Human HEK293T cell extract proteins captured by immobilized NEDD8 versus empty beads

Recombinant NEDD8, a ubiquitin-like protein best known for activating cullin-RING ubiquitin ligases, was fitted with an N-terminal Strep-tag, immobilized on beads and incubated with whole-cell extract from HEK293T human embryonic kidney cells. Bound proteins were identified by label-free mass spectrometry. Empty beads incubated with the same extract were the background control.

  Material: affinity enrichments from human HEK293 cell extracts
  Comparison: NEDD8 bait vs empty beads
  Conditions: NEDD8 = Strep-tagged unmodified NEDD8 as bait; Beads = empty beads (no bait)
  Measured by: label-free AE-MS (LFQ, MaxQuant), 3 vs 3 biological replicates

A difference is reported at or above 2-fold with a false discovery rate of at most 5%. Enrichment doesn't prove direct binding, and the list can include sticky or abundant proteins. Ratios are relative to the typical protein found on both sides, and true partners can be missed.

Of 344 proteins tested, 30 were enriched.

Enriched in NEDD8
  NEDD8-activating enzyme E1 regulatory subunit (NAE1) | 54000×, 3/3 agree
  NEDD8-activating enzyme E1 catalytic subunit (UBA3) | 28000×, 3/3 agree
  NEDD8-conjugating enzyme Ubc12 (UBE2M) | 5500×, 3/3 agree
  Ubiquitin carboxyl-terminal hydrolase 5 (USP5) | 980×, 3/3 agree
  Ubiquitin carboxyl-terminal hydrolase isozyme L3 (UCHL3) | 570×, 3/3 agree
  Cullin-2 (CUL2) | 530×, 3/3 agree
  Ubiquitin carboxyl-terminal hydrolase isozyme L1 (UCHL1) | 530×, 3/3 agree
  Ubiquitin thioesterase OTUB1 (OTUB1) | 440×, 3/3 agree
  Ubiquitin-conjugating enzyme E2 D3 (UBE2D3/UBE2D2) | 75×, 3/3 agree
  COP9 signalosome complex subunit 5 (COPS5) | 67×, 3/3 agree
  Cullin-3 (CUL3) | 56×, 3/3 agree
  Ubiquitin-like modifier-activating enzyme 1 (UBA1) | 51×, 3/3 agree
  COP9 signalosome complex subunit 4 (COPS4) | 47×, 3/3 agree
  COP9 signalosome complex subunit 2 (COPS2) | 40×, 3/3 agree
  COP9 signalosome complex subunit 1 (GPS1) | 33×, 3/3 agree
  COP9 signalosome complex subunit 6 (COPS6) | 32×, 3/3 agree
  COP9 signalosome complex subunit 3 (COPS3) | 28×, 3/3 agree
  Heat shock 70 kDa protein 4 (HSPA4) | 20×, 3/3 agree
  Elongin-B (ELOB) | 12×, 3/3 agree
  Ubiquitin-conjugating enzyme E2 L3 (UBE2L3/UBE2L5) | 12×, 3/3 agree
  Elongin-C (ELOC) | 11×, 3/3 agree
  Ubiquitin-ribosomal protein eS31 fusion protein (RPS27A) | 11×, 3/3 agree
  Ubiquitin-conjugating enzyme E2 N (UBE2N/UBE2NL) | 7.3×, 3/3 agree
  Cullin-1 (CUL1) | 7×, 3/3 agree
  Heat shock 70 kDa protein 1B (HSPA1B/HSPA1A) | 5.4×, 3/3 agree
  E3 ubiquitin-protein ligase UBR2 (UBR2) | 5×, 3/3 agree
  Heat shock protein 105 kDa (HSPH1) | 3.5×, 3/3 agree
  26S proteasome regulatory subunit 6B (PSMC4) | 3×, 3/3 agree
  Proteasome subunit alpha type-1 (PSMA1) | 2.6×, 3/3 agree
  Heat shock cognate 71 kDa protein (HSPA8) | 2.1×, 3/3 agree

The NEDD8-activating enzyme subunits NAE1 and UBA3 and the NEDD8-conjugating enzyme UBE2M lead the list, followed by several cullins and most COP9 signalosome subunits, which remove NEDD8 from cullins. Deubiquitinases such as USP5, OTUB1, UCHL1 and UCHL3 are also strongly enriched, consistent with NEDD8 sharing the ubiquitin fold. This is an in vitro capture from lysate, so some proteins may bind indirectly through complexes.